== Aedes aegypti 110676045 – 40S ribosomal protein S27 [Q1HR58] ==

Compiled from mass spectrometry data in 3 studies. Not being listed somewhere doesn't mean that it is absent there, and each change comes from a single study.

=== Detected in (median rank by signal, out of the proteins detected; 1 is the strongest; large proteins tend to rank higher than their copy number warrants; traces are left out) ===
Aag-2 cells (Aedes aegypti with Chikungunya virus)	#150 of 1300 (1 study)
Aag-2 cells	#160 of 1400 (1 study)
larva	#140 of 860 (1 study)
adult female	#200 of 450 (1 study)
embryo (Aedes aegypti with Wolbachia pipientis)	#680 of 1000 (1 study)
testis (Aedes aegypti with Wolbachia pipientis)	#1400 of 2400 (1 study)

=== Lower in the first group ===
whole fourth-instar larvae of Aedes aegypti Rockefeller strain | 10 mM hemin for 24 h vs untreated | quantified only in Larvae control (n=3)